**C6 – Complement component C6 in Equus caballus**

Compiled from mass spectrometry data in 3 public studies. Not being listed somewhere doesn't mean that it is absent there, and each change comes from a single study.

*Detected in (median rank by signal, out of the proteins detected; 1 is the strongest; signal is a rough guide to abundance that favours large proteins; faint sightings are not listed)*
synovial fluid; #61 of 670 (1 study)
deep digital flexor tendon; #1400 of 3900 (1 study)
common digital extensor tendon; #1700 of 3800 (1 study)
superficial digital flexor tendon; #1900 of 4600 (1 study)

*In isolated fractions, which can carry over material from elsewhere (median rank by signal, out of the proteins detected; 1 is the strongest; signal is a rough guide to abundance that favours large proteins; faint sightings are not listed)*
blood plasma, depleted of abundant proteins; #140 of 930 (1 study)